# Schizosaccharomyces pombe p23fy, Translationally-controlled tumor protein homolog

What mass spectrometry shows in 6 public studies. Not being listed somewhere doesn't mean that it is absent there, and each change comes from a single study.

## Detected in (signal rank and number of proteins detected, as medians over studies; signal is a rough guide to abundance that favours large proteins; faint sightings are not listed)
- cultured cells — no. 180 of 1800 (4 studies, 150 to 230)

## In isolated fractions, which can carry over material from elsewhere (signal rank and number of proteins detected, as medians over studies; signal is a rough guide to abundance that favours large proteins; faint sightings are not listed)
- cultured cells, culture medium — no. 130 of 2800 (1 study)

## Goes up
- phosphate starvation for 12 h vs phosphate-replete medium [culture medium of Schizosaccharomyces pombe cells grown in defined synthetic medium for 12 h]: 1.9-fold (n=3)

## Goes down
- phosphate-free medium for 8 h vs before starvation [Schizosaccharomyces pombe whole-cell lysates]: 1.7-fold